Title: Citrobacter rodentium rpsM 30S ribosomal protein S13

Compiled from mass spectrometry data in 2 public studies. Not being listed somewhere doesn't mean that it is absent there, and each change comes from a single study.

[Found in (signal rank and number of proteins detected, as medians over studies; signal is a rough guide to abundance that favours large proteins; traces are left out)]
• colon epithelium (Mus musculus with Citrobacter rodentium)	no. 4300 of 6300 (1 study)

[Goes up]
• EpCAM+ colonic epithelial cells sorted from distal colon of C57BL/6 mice; wild-type C. rodentium-attached cells (6 dpi) vs uninfected: 27x (n=3)
• EpCAM+ colonic epithelial cells sorted from distal colon of C57BL/6 mice; CRM12 C. rodentium-attached cells (6 dpi) vs uninfected: 9.5x (n=3)
• EpCAM+ colonic epithelial cells sorted from distal colon of C57BL/6 mice; C. rodentium-attached vs non-attached cells, wild-type infection at 6 dpi: 10x (n=3)
• EpCAM+ colonic epithelial cells sorted from distal colon of C57BL/6 mice; C. rodentium-attached vs non-attached cells, CRM12 infection at 6 dpi: 4.1x (n=3)